11,12-EET

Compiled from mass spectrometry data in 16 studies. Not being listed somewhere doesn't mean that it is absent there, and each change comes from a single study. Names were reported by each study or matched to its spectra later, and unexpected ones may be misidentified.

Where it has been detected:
blood serum (Mus musculus)  5 studies
blood plasma (Homo sapiens)  2 studies
liver (Mus musculus)  2 studies
liver (Homo sapiens)  1 study
feces (Homo sapiens)  1 study
liver (Macaca fascicularis)  1 study
blood serum (Macaca fascicularis)  1 study
hepatic portal vein serum (Macaca fascicularis)  1 study
heart (Mus musculus)  1 study
C10 cells (Mus musculus)  1 study
lung (Mus musculus)  1 study
spleen (Mus musculus)  1 study

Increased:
colorectal adenoma vs healthy controls [human feces]: 4.5x (n=30)
colorectal cancer vs healthy controls [human feces]: 3.6x (n=30)

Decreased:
LPS (24 h) vs vehicle [liver of pregnant mice at gestational day 17]: 9.1x (n=6)